# SERPINA7 (Thyroxine-binding globulin) in Bos taurus

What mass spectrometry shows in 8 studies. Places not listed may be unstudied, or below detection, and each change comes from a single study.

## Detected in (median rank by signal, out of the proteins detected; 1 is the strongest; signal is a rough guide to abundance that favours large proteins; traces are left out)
- blood serum	#34 of 400 (1 study)
- blood plasma	#110 of 220 (2 studies, 100 to 120)
- vitreous humor	#520 of 1200 (1 study)
- testis	#2100 of 4400 (1 study)
- submandibular gland	#1900 of 3100 (1 study)

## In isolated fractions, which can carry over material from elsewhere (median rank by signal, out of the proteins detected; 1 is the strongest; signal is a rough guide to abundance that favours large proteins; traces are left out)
- fetal bovine serum, small extracellular vesicles	#52 of 800 (1 study)
- blood serum, filter-retained particles	#290 of 1100 (1 study)

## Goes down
- heat inactivation after EV depletion vs heat inactivation before EV depletion [small extracellular vesicles isolated by ultracentrifugation from foetal bovine serum]: 1.8x (n=3)